# At5g47570 (NADH dehydrogenase [ubiquinone] 1 beta subcomplex subunit 8, mitochondrial) in Arabidopsis thaliana

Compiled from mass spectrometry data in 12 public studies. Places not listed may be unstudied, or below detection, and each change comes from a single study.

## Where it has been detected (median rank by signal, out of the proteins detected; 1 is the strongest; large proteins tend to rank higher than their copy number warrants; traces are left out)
* whole plant [#1800 of 7700 (2 studies, 1300 to 2200)]
* seed [#2000 of 7800 (1 study)]
* leaf [#1500 of 3800 (2 studies, 880 to 2100)]
* dry seed [#1300 of 2800 (1 study)]
* seedling [#2100 of 5000 (4 studies, 1400 to 2300)]

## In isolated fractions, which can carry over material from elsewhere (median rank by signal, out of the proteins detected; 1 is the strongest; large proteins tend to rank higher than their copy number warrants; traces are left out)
* chloroplasts [#920 of 3700 (1 study)]

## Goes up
* whole seedlings of Arabidopsis thaliana Col-0 grown 3 days in the dark; 96 h white light vs 0 h (etiolated): 1.7× (n=3)

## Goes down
* 8-day-old dark-grown seedlings of Arabidopsis thaliana; lon1-1 mutant vs wild type Col-0: 3× (n=3)
* Arabidopsis thaliana Col-0 plants; carbon starvation vs control with carbon: 2.5× (n=4)
* Arabidopsis thaliana plants; carbon starvation vs control with carbon, in atg5 knockout: 1.9× (n=4)
* Arabidopsis thaliana plants; carbon starvation vs control with carbon, in atg7 knockout: 2.1× (n=4)
* Arabidopsis thaliana plants; carbon starvation vs control with carbon, in atg8 nine-gene mutant: 2.6× (n=4)

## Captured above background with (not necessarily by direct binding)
* mRACE affinity purifications from Arabidopsis thaliana root cultures; mRACE pull-down of MTF-labelled mitochondria vs wild-type negative control, root cultures: 2.3× (n=3)